## RFC3 (Replication factor C subunit 3), Sus scrofa [A0A480UUW0]

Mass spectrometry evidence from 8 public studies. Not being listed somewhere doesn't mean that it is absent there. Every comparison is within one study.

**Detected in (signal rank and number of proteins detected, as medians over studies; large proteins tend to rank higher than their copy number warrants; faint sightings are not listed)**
- pancreatic ductal organoids  rank 2000 of 8300 (1 study)
- granulosa cells  rank 1600 of 3700 (2 studies, 1500 to 1700)
- cecum  rank 2200 of 3500 (1 study)
- pancreas  rank 3100 of 6500 (2 studies, 2700 to 3400)
- anterior pituitary cells  rank 3400 of 6400 (1 study)
- liver  rank 3400 of 5600 (1 study)

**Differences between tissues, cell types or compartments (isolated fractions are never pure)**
- gastrointestinal mucus of adult pig; jejunum vs proximal colon: 1.5-fold higher (n=3)